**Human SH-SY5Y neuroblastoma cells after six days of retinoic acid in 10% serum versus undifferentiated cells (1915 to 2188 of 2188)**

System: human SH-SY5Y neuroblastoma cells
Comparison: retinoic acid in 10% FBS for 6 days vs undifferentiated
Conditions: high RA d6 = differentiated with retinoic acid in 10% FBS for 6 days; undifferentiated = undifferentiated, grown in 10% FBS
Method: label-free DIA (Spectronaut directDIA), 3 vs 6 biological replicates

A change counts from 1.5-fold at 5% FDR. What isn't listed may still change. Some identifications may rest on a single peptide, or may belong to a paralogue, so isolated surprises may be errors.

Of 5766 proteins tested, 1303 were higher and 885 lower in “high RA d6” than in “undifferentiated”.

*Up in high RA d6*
Symbol	Protein name	Fold	Consistent replicates
ARMC9	LisH domain-containing protein ARMC9	1.7×	3/3
SUCLG1	Succinate--CoA ligase [ADP/GDP-forming] subunit alpha, mitochondrial	1.7×	3/3
SSR1	Translocon-associated protein subunit alpha	1.7×	3/3
RMDN1	Regulator of microtubule dynamics protein 1	1.7×	3/3
CYCS	Cytochrome c	1.7×	3/3
PEX1	Peroxisomal ATPase PEX1	1.7×	3/3
L2HGDH	L-2-hydroxyglutarate dehydrogenase, mitochondrial	1.7×	3/3
NARS2	Asparaginyl-tRNA synthetase	1.7×	3/3
RAB3A	Ras-related protein Rab-3A	1.7×	3/3
MTFR1L	Mitochondrial fission regulator 1-like	1.7×	3/3
SLC1A4	Neutral amino acid transporter A	1.7×	3/3
SLC25A3	Solute carrier family 25 member 3	1.7×	3/3
APMAP	Adipocyte plasma membrane-associated protein	1.7×	3/3
P3H3	Prolyl 3-hydroxylase 3	1.7×	3/3
GTPBP3	5-taurinomethyluridine-[tRNA] synthase subunit GTPB3, mitochondrial	1.7×	3/3
SOD2	Superoxide dismutase [Mn], mitochondrial	1.7×	3/3
CKMT1A	Creatine kinase U-type, mitochondrial	1.7×	3/3
MESD	LRP chaperone MESD	1.7×	3/3
MRPS11	Small ribosomal subunit protein uS11m	1.7×	3/3
RBP1	Retinol-binding protein 1	1.7×	3/3
MTCL3	Microtubule cross-linking factor 3	1.7×	3/3
PSAP	Prosaposin	1.7×	3/3
METTL17	Ribosome assembly protein METTL17, mitochondrial	1.7×	3/3
NFS1	Cysteine desulfurase	1.7×	3/3
ATP5MF-PTCD1	ATP5MF-PTCD1 readthrough	1.7×	3/3
VDAC1	Non-selective voltage-gated ion channel VDAC1	1.7×	3/3
ANK2	Ankyrin-2	1.7×	3/3
APP	Amyloid-beta precursor protein	1.7×	3/3
DLD	Dihydrolipoyl dehydrogenase, mitochondrial	1.7×	3/3
PBX3	Pre-B-cell leukemia transcription factor 3	1.7×	3/3
YIPF3	Protein YIPF3	1.7×	3/3
TMEM87A	Transmembrane protein 87A	1.7×	3/3
FARP1	FERM, ARHGEF and pleckstrin domain-containing protein 1	1.7×	3/3
DHCR24	Delta(24)-sterol reductase	1.7×	3/3
KGD4	Alpha-ketoglutarate dehydrogenase component 4	1.7×	3/3
CDC42	Cell division control protein 42 homolog	1.7×	3/3
RP2	Protein XRP2	1.7×	3/3
FKBP9	Peptidyl-prolyl cis-trans isomerase FKBP9	1.7×	3/3
RAB1A	Ras-related protein Rab-1A	1.7×	3/3
CDKAL1	Threonylcarbamoyladenosine tRNA methylthiotransferase	1.7×	3/3
NDUFS6	NADH dehydrogenase [ubiquinone] iron-sulfur protein 6, mitochondrial	1.7×	3/3
SERINC1	Serine incorporator 1	1.7×	3/3
NADK2	NAD kinase 2, mitochondrial	1.7×	3/3
TFAM	Transcription factor A, mitochondrial	1.7×	3/3
PHB1	Prohibitin 1	1.7×	3/3
BCKDHB	2-oxoisovalerate dehydrogenase subunit beta, mitochondrial	1.7×	3/3
CTNNA2	Catenin alpha-2	1.7×	3/3
UFL1	E3 UFM1-protein ligase 1	1.7×	3/3
NEO1	Neogenin	1.7×	3/3
ARPC1B	Actin-related protein 2/3 complex subunit 1B	1.7×	3/3
CHCHD4	Mitochondrial intermembrane space import and assembly protein 40	1.7×	3/3
PITRM1	Presequence protease, mitochondrial	1.7×	3/3
NT5DC2	5'-nucleotidase domain-containing protein 2	1.7×	3/3
P4HB	Protein disulfide-isomerase	1.7×	3/3
PRPF6	Pre-mRNA-processing factor 6	1.7×	3/3
MINPP1	Multiple inositol polyphosphate phosphatase 1	1.7×	3/3
CTNNA1	Catenin alpha-1	1.7×	3/3
GNB1	Guanine nucleotide-binding protein G(I)/G(S)/G(T) subunit beta-1	1.7×	3/3
NIPSNAP2	Protein NipSnap homolog 2	1.7×	3/3
ASPH	Aspartyl/asparaginyl beta-hydroxylase	1.7×	3/3
NDUFC1	NADH dehydrogenase [ubiquinone] 1 subunit C1, mitochondrial	1.7×	3/3
NDUFV2	NADH dehydrogenase [ubiquinone] flavoprotein 2, mitochondrial	1.7×	3/3
RIMBP2	RIMS-binding protein 2	1.7×	3/3
RALA	Ras-related protein Ral-A	1.7×	3/3
MTX1	Metaxin-1	1.7×	3/3
CCNY	Cyclin-Y	1.7×	3/3
ANXA6	Annexin A6	1.7×	3/3
NACAD	NAC-alpha domain-containing protein 1	1.7×	3/3
GSTK1	Glutathione S-transferase kappa 1	1.7×	3/3
MRPS15	Small ribosomal subunit protein uS15m	1.7×	3/3
SDF2	Stromal cell-derived factor 2	1.7×	3/3
SUCLG2	Succinate--CoA ligase [GDP-forming] subunit beta, mitochondrial	1.7×	3/3
DST	Dystonin	1.7×	3/3
ADPGK	ADP-dependent glucokinase	1.7×	3/3
POGLUT1	Protein O-glucosyltransferase 1	1.7×	3/3
MED21	Mediator of RNA polymerase II transcription subunit 21	1.7×	3/3
MANSC1	MANSC domain-containing protein 1	1.7×	3/3
FBLL1	RNA 2'-O-methyltransferase FBLL1	1.7×	3/3
HSP90B1	Endoplasmin	1.7×	3/3
CIT	Citron Rho-interacting kinase	1.7×	3/3
PHYH	Phytanoyl-CoA dioxygenase, peroxisomal	1.7×	3/3
UQCRFS1	Cytochrome b-c1 complex subunit Rieske, mitochondrial	1.7×	3/3
ERLIN2	Erlin-2	1.7×	3/3
NENF	Neudesin	1.7×	3/3
TIMM9	Mitochondrial import inner membrane translocase subunit Tim9	1.7×	3/3
SLC25A13	Electrogenic aspartate/glutamate antiporter SLC25A13, mitochondrial	1.7×	3/3
CPD	Carboxypeptidase D	1.7×	3/3
GSTZ1	Maleylacetoacetate isomerase	1.7×	3/3
ATP5F1A	ATP synthase F(1) complex subunit alpha, mitochondrial	1.7×	3/3
NSUN4	5-cytosine rRNA methyltransferase NSUN4	1.7×	3/3
NLGN4X/NLGN4Y	Neuroligin-4, X-linked	1.7×	3/3
NDUFA2	NADH dehydrogenase [ubiquinone] 1 alpha subcomplex subunit 2	1.7×	3/3
RAB13	Ras-related protein Rab-13	1.7×	3/3
NAXD	ATP-dependent (S)-NAD(P)H-hydrate dehydratase	1.7×	3/3
ATP6V0A1	V-type proton ATPase 116 kDa subunit a 1	1.7×	3/3
RCN2	Reticulocalbin-2	1.7×	3/3
GNAI1	Guanine nucleotide-binding protein G(i) subunit alpha-1	1.7×	3/3
ACAA2	3-ketoacyl-CoA thiolase, mitochondrial	1.7×	3/3
DECR1	2,4-dienoyl-CoA reductase [(3E)-enoyl-CoA-producing], mitochondrial	1.7×	3/3
NIPSNAP3A	Protein NipSnap homolog 3A	1.7×	3/3
MACROD1	ADP-ribose glycohydrolase MACROD1	1.7×	3/3
RTN3	Reticulon-3	1.7×	3/3
HSDL2	Hydroxysteroid dehydrogenase-like protein 2	1.7×	3/3
SDHA	Succinate dehydrogenase [ubiquinone] flavoprotein subunit, mitochondrial	1.6×	3/3
GNB4	Guanine nucleotide-binding protein subunit beta-4	1.6×	3/3
AHCTF1	Protein ELYS	1.6×	3/3
GCC2	GRIP and coiled-coil domain-containing protein 2	1.6×	3/3
SLC2A13	Proton myo-inositol cotransporter	1.6×	3/3
PLPPR4	Phospholipid phosphatase-related protein type 4	1.6×	3/3
MRPL42	Large ribosomal subunit protein mL42	1.6×	3/3
CRTAP	Cartilage-associated protein	1.6×	3/3
TANC1	Protein TANC1	1.6×	3/3
TOMM20	Mitochondrial import receptor subunit TOM20 homolog	1.6×	3/3
TP53BP1	TP53-binding protein 1	1.6×	3/3
NR2C2	Nuclear receptor subfamily 2 group C member 2	1.6×	3/3
YBEY	Endoribonuclease YbeY	1.6×	3/3
OCIAD1	OCIA domain-containing protein 1	1.6×	3/3
TMEM184C	Transmembrane protein 184C	1.6×	3/3
BPTF	Nucleosome-remodeling factor subunit BPTF	1.6×	3/3
NCALD	Neurocalcin-delta	1.6×	3/3
MEIS1	Homeobox protein Meis1	1.6×	3/3
PACS1	Phosphofurin acidic cluster sorting protein 1	1.6×	3/3
STX7	Syntaxin-7	1.6×	3/3
MECR	Enoyl-[acyl-carrier-protein] reductase, mitochondrial	1.6×	3/3
LONP1	Lon protease homolog, mitochondrial	1.6×	3/3
NNT	NAD(P) transhydrogenase, mitochondrial	1.6×	3/3
TACO1	Translational activator of cytochrome c oxidase 1	1.6×	3/3
MRPL30	Large ribosomal subunit protein uL30m	1.6×	3/3
TOMM40	Mitochondrial import receptor subunit TOM40 homolog	1.6×	3/3
TASOR	Protein TASOR	1.6×	3/3
TRIM4	E3 ubiquitin-protein ligase TRIM4	1.6×	3/3
HMOX2	Heme oxygenase 2	1.6×	3/3
MRPS33	Small ribosomal subunit protein mS33	1.6×	3/3
ARF6	ADP-ribosylation factor 6	1.6×	3/3
GNA13	Guanine nucleotide-binding protein subunit alpha-13	1.6×	3/3
SPATS2L	SPATS2-like protein	1.6×	3/3
PARP1	Poly [ADP-ribose] polymerase 1	1.6×	3/3
SLC25A25	Mitochondrial adenyl nucleotide antiporter SLC25A25	1.6×	3/3
HCCS	Holocytochrome c-type synthase	1.6×	3/3
ARL6IP5	PRA1 family protein 3	1.6×	3/3
MRPL14	Large ribosomal subunit protein uL14m	1.6×	3/3
PIK3C2A	Phosphatidylinositol 4-phosphate 3-kinase C2 domain-containing subunit alpha	1.6×	3/3
ACO2	Aconitate hydratase, mitochondrial	1.6×	3/3
VTI1A	Vesicle transport through interaction with t-SNAREs homolog 1A	1.6×	3/3
ABCA3	Phospholipid-transporting ATPase ABCA3	1.6×	3/3
ZNF638	Zinc finger protein 638	1.6×	3/3
UQCRH	Cytochrome b-c1 complex subunit 6, mitochondrial	1.6×	3/3
PON2	Serum paraoxonase/arylesterase 2	1.6×	3/3
E9PSI1	Transmembrane 9 superfamily member	1.6×	3/3
RAP1GAP2	Rap1 GTPase-activating protein 2	1.6×	3/3
NDUFA5	NADH dehydrogenase [ubiquinone] 1 alpha subcomplex subunit 5	1.6×	3/3
MRPS21	Small ribosomal subunit protein bS21m	1.6×	3/3
AKAP8L	A-kinase anchor protein 8-like	1.6×	3/3
SDHB	Succinate dehydrogenase [ubiquinone] iron-sulfur subunit, mitochondrial	1.6×	3/3
COQ9	Ubiquinone biosynthesis protein COQ9, mitochondrial	1.6×	3/3
GANAB	Neutral alpha-glucosidase AB	1.6×	3/3
ATP1A3	Sodium/potassium-transporting ATPase subunit alpha-3	1.6×	3/3
NSF	Vesicle-fusing ATPase	1.6×	3/3
CDC42BPB	Serine/threonine-protein kinase MRCK beta	1.6×	3/3
MAGT1	Dolichyl-diphosphooligosaccharide--protein glycosyltransferase subunit MAGT1	1.6×	3/3
ATP5IF1	ATPase inhibitor, mitochondrial	1.6×	3/3
CSNK1A1	Casein kinase I isoform alpha	1.6×	3/3
OSGEPL1	tRNA N6-adenosine threonylcarbamoyltransferase, mitochondrial	1.6×	3/3
IDH3A	Isocitrate dehydrogenase [NAD] subunit alpha, mitochondrial	1.6×	3/3
MRPS18B	Small ribosomal subunit protein mS40	1.6×	3/3
ACBD5	Acyl-CoA-binding domain-containing protein 5	1.6×	3/3
CYB561	Transmembrane ascorbate-dependent reductase CYB561	1.6×	3/3
JAM3	Junctional adhesion molecule C	1.6×	3/3
MRPL24	Large ribosomal subunit protein uL24m	1.6×	3/3
CALU	Calumenin	1.6×	3/3
CLPB	Mitochondrial disaggregase	1.6×	3/3
PPA2	Inorganic pyrophosphatase 2, mitochondrial	1.6×	3/3
TOR1AIP2	Torsin-1A-interacting protein 2	1.6×	3/3
NDUFB10	NADH dehydrogenase [ubiquinone] 1 beta subcomplex subunit 10	1.6×	3/3
MRPL48	Large ribosomal subunit protein mL48	1.6×	3/3
NDUFV1	NADH dehydrogenase [ubiquinone] flavoprotein 1, mitochondrial	1.6×	3/3
DLAT	Dihydrolipoyllysine-residue acetyltransferase component of pyruvate dehydrogenase complex, mitochondrial	1.6×	3/3
ARL1	ADP-ribosylation factor-like protein 1	1.6×	3/3
EMC8	ER membrane protein complex subunit 8	1.6×	3/3
ZNF687	Zinc finger protein 687	1.6×	3/3
HAX1	HCLS1-associated protein X-1	1.6×	3/3
MFN1	Mitofusin-1	1.6×	3/3
NFIB	Nuclear factor 1 B-type	1.6×	3/3
A0A096LPI6	Utp12 domain-containing protein	1.6×	3/3
NUDT16L1	Tudor-interacting repair regulator protein	1.6×	3/3
CSNK1D	Casein kinase I isoform delta	1.6×	3/3
P3H1	Prolyl 3-hydroxylase 1	1.6×	3/3
MRPL19	Large ribosomal subunit protein bL19m	1.6×	3/3
AARS2	Alanine--tRNA ligase, mitochondrial	1.6×	3/3
SLC30A9	Proton-coupled zinc antiporter SLC30A9, mitochondrial	1.6×	3/3
COX5B	Cytochrome c oxidase subunit 5B, mitochondrial	1.6×	3/3
ZDHHC5	Palmitoyltransferase ZDHHC5	1.6×	3/3
C1GALT1	Glycoprotein-N-acetylgalactosamine 3-beta-galactosyltransferase 1	1.6×	3/3
TSFM	Elongation factor Ts, mitochondrial	1.6×	3/3
SLC25A15	Mitochondrial ornithine transporter 1	1.6×	3/3
ILVBL	2-hydroxyacyl-CoA lyase 2	1.6×	3/3
KIF23	Kinesin-like protein KIF23	1.6×	3/3
ALDH4A1	Delta-1-pyrroline-5-carboxylate dehydrogenase, mitochondrial	1.6×	3/3
SLC39A10	Zinc transporter ZIP10	1.6×	3/3
TMEM11	Transmembrane protein 11, mitochondrial	1.6×	3/3
PLXNA2	Plexin-A2	1.6×	3/3
CORO1C	Coronin-1C	1.6×	3/3
ALDH18A1	Delta-1-pyrroline-5-carboxylate synthase	1.6×	3/3
AP2A2	AP-2 complex subunit alpha-2	1.6×	3/3
CTNND1	Catenin delta-1	1.6×	3/3
NAPB	Beta-soluble NSF attachment protein	1.6×	3/3
SYNPO2	Synaptopodin-2	1.6×	3/3
NIPSNAP1	Protein NipSnap homolog 1	1.6×	3/3
MRPL11	Large ribosomal subunit protein uL11m	1.6×	3/3
RAB6A	Ras-related protein Rab-6A	1.6×	3/3
ADD1	Alpha-adducin	1.6×	3/3
CFAP20	Cilia- and flagella-associated protein 20	1.6×	3/3
RING1	E3 ubiquitin-protein ligase RING1	1.6×	3/3
RUNDC3A	RUN domain-containing protein 3A	1.6×	3/3
TARS2	Threonine--tRNA ligase, mitochondrial	1.6×	3/3
AP2M1	AP-2 complex subunit mu	1.6×	3/3
POGLUT3	Protein O-glucosyltransferase 3	1.6×	3/3
ATP5F1E/ATP5F1EP2	ATP synthase F(1) complex subunit epsilon, mitochondrial	1.6×	3/3
TRMT61B	tRNA (adenine(58)-N(1))-methyltransferase, mitochondrial	1.5×	3/3
PYCR1	Pyrroline-5-carboxylate reductase 1, mitochondrial	1.5×	3/3
BPHL	Serine hydrolase BPHL	1.5×	3/3
CDH2	Cadherin-2	1.5×	3/3
RAB5C	Ras-related protein Rab-5C	1.5×	3/3
ATP5PF	ATP synthase peripheral stalk subunit F6, mitochondrial	1.5×	3/3
SEZ6L2	Seizure 6-like protein 2	1.5×	3/3
EPB41L1	Band 4.1-like protein 1	1.5×	3/3
JUP	Junction plakoglobin	1.5×	3/3
VASN	Vasorin	1.5×	3/3
GALE	UDP-glucose 4-epimerase	1.5×	3/3
TIMM10	Mitochondrial import inner membrane translocase subunit Tim10	1.5×	3/3
NSMCE3	Non-structural maintenance of chromosomes element 3 homolog	1.5×	3/3
ATAD3A	ATPase family AAA domain-containing protein 3A	1.5×	3/3
PDPR	Pyruvate dehydrogenase phosphatase regulatory subunit, mitochondrial	1.5×	3/3
CNPY2	Protein canopy homolog 2	1.5×	3/3
ZFR	Zinc finger RNA-binding protein	1.5×	3/3
TRMT10C	tRNA methyltransferase 10 homolog C	1.5×	3/3
PRKAA1	5'-AMP-activated protein kinase catalytic subunit alpha-1	1.5×	3/3
THSD7A	Thrombospondin type-1 domain-containing protein 7A	1.5×	3/3
DIABLO	Diablo IAP-binding mitochondrial protein	1.5×	3/3
BAX	Apoptosis regulator BAX	1.5×	3/3
MTX2	Metaxin-2	1.5×	3/3
ACADSB	Short/branched chain specific acyl-CoA dehydrogenase, mitochondrial	1.5×	3/3
CHCHD3	MICOS complex subunit MIC19	1.5×	3/3
PRKD2	Serine/threonine-protein kinase D2	1.5×	3/3
STOML2	Stomatin-like protein 2, mitochondrial	1.5×	3/3
SPTLC1	Serine palmitoyltransferase 1	1.5×	3/3
HAGH	Hydroxyacylglutathione hydrolase, mitochondrial	1.5×	3/3
RRAGB/RRAGA	Ras-related GTP-binding protein B	1.5×	3/3
MIA3	Transport and Golgi organization protein 1 homolog	1.5×	3/3
MRPS7	Small ribosomal subunit protein uS7m	1.5×	3/3
LYRM2	LYR motif-containing protein 2	1.5×	3/3
CYRIB	CYFIP-related Rac1 interactor B	1.5×	3/3
KIF20A	Kinesin-like protein KIF20A	1.5×	3/3
MGME1	Mitochondrial genome maintenance exonuclease 1	1.5×	3/3
TRAPPC11	Trafficking protein particle complex subunit 11	1.5×	3/3
CASK	Peripheral plasma membrane protein CASK	1.5×	3/3
MYO1C	Unconventional myosin-Ic	1.5×	3/3
SMARCA1	SWI/SNF-related matrix-associated actin-dependent regulator of chromatin subfamily A member 1	1.5×	3/3
CMC2	COX assembly mitochondrial protein 2 homolog	1.5×	3/3
YARS2	Tyrosine--tRNA ligase, mitochondrial	1.5×	3/3
SIRT5	NAD-dependent protein deacylase sirtuin-5, mitochondrial	1.5×	3/3
GORASP2	Golgi reassembly-stacking protein 2	1.5×	3/3
ALCAM	CD166 antigen	1.5×	3/3
PTPN9	Tyrosine-protein phosphatase non-receptor type 9	1.5×	3/3
AFG3L2	Mitochondrial inner membrane m-AAA protease component AFG3L2	1.5×	3/3
ATPAF2	ATP synthase mitochondrial F1 complex assembly factor 2	1.5×	3/3
KIFC1	Kinesin-like protein KIFC1	1.5×	3/3
BCHE	Cholinesterase	1.5×	3/3
RAB32	Ras-related protein Rab-32	1.5×	3/3
MRPS16	Small ribosomal subunit protein bS16m	1.5×	3/3
SNCA	Alpha-synuclein	1.5×	3/3
RAB39B	Ras-related protein Rab-39B	1.5×	3/3
TECPR1	Tectonin beta-propeller repeat-containing protein 1	1.5×	3/3
COX6B1	Cytochrome c oxidase subunit 6B1	1.5×	3/3